# Gallus gallus QARS – glutamine--tRNA ligase

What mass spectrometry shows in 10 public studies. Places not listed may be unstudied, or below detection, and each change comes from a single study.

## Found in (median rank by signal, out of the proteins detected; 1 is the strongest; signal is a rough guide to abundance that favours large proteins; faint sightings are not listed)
DT40 cells; #190 of 5100 (2 studies, 160 to 220)
bursa of Fabricius (Gallus gallus with Reticuloendotheliosis virus); #300 of 5600 (1 study)
chondrogenic micromass culture; #510 of 5900 (1 study)
midbrain; #500 of 5800 (1 study)
brain; #940 of 6300 (1 study)
embryonic fibroblasts; #580 of 2300 (1 study)
skeletal muscle; #450 of 1000 (1 study)
liver; #950 of 3300 (2 studies, 530 to 1400)

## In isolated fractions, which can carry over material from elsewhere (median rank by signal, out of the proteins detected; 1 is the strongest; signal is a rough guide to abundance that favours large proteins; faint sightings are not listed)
DT40 cells, chromatin; #1600 of 5700 (1 study)

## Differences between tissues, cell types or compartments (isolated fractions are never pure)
migrasomes (trypsin) vs cell body — Gallus gallus embryo cells — 1.5x lower (n=2)